**Sus scrofa UCHL3 Ubiquitin carboxyl-terminal hydrolase**

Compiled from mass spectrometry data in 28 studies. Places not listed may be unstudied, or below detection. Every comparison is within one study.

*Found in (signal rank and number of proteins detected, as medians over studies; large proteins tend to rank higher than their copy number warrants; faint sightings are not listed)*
* duodenum	rank 520 of 3500 (1 study)
* pancreas	rank 780 of 6500 (2 studies, 400 to 1200)
* sperm	rank 400 of 1700 (1 study)
* skeletal muscle	rank 510 of 2600 (2 studies, 340 to 680)
* heart left ventricle	rank 720 of 3500 (1 study)
* ileum	rank 730 of 3300 (1 study)
* cerebral cortex	rank 860 of 4600 (1 study)
* sperm	rank 500 of 1500 (2 studies, 460 to 540)
* skeletal muscle	rank 370 of 780 (1 study)
* caudate nucleus	rank 970 of 5100 (1 study)
* distal colon	rank 850 of 3200 (1 study)
* right atrium	rank 1100 of 5200 (1 study)
* triceps brachii muscle	rank 490 of 950 (1 study)
* endometrium	rank 1200 of 5100 (1 study)
* fermented sausage (Sus scrofa with Lactococcus lactis)	rank 720 of 1900 (1 study)
* left atrium	rank 1200 of 5200 (1 study)
* jejunum	rank 1000 of 3500 (1 study)
* right ventricle	rank 1200 of 5000 (1 study)
* biceps femoris muscle	rank 520 of 910 (1 study)
* left ventricle	rank 1200 of 5000 (1 study)
* liver	rank 1400 of 5600 (1 study)
* adenohypophysis	rank 980 of 2600 (1 study)
* cecum	rank 1100 of 3500 (1 study)
* breast	rank 900 of 2200 (1 study)
* pancreatic ductal organoids	rank 1800 of 8300 (1 study)
* proximal colon	rank 1200 of 3500 (1 study)
* stomach pylorus	rank 1100 of 3000 (1 study)
* lung	rank 1400 of 4200 (2 studies, 1300 to 1500)
* longissimus dorsi muscle	rank 1600 of 5100 (1 study)
* stomach fundus	rank 1100 of 2400 (1 study)
* lung	rank 1600 of 4600 (1 study)
* IPEC-J2 cells	rank 1100 of 2000 (1 study)
* peripheral blood mononuclear cells	rank 1300 of 2800 (1 study)
* lung lower lobe	rank 1400 of 3200 (1 study)
* anterior pituitary cells	rank 2000 of 6400 (1 study)
* artery	rank 1200 of 2100 (1 study)
* lung upper lobe	rank 1400 of 2900 (1 study)
* skeletal muscle (thigh)	rank 1100 of 1700 (1 study)
* skeletal muscle (upper arm)	rank 1100 of 1600 (1 study)
* muscle satellite cells	rank 1400 of 2700 (1 study)
* IPEC-J2 cells (Sus scrofa with Salmonella enterica)	rank 1200 of 2100 (1 study)
* airway leukocytes	rank 1500 of 2400 (1 study)
* heart	rank 1500 of 2400 (1 study)

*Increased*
* 6 months vs 0 months old, large-body Lijiang pigs, in longissimus dorsi muscle of large-body Lijiang pigs: 3.2-fold (n=3)
* 6 months vs 0 months old, small-body Lijiang pigs, in longissimus dorsi muscle of small-body Lijiang pigs: 3.1-fold (n=3)

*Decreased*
* Duchenne muscular dystrophy model (DMD exon 52 deletion) vs wild type, in skeletal muscle (tibialis cranialis) of 3.5-month-old pigs: 2-fold (n=3)

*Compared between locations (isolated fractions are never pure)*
* jejunum vs proximal colon, in gastrointestinal mucus of adult pig: 2.1-fold higher (n=3)